Title: Protein phosphatase PPM7, putative (PF3D7_0810500) in Plasmodium falciparum

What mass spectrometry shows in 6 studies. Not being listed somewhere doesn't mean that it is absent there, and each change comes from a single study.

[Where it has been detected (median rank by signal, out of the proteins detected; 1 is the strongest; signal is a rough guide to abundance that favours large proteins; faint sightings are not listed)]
- asexual blood stage (Plasmodium falciparum with Homo sapiens); rank 800 of 5900 (1 study)
- gametocytes; rank 1200 of 4300 (1 study)
- cultured cells; rank 1200 of 3800 (2 studies, 1200 to 1300)
- stage V gametocytes; rank 1000 of 2300 (1 study)
- cultured cells (Plasmodium falciparum with Homo sapiens); rank 1400 of 2500 (1 study)

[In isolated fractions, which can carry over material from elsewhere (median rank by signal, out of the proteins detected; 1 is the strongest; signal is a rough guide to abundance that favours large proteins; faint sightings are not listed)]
- gametocytes, 25-35% sucrose fraction; rank 270 of 1600 (1 study)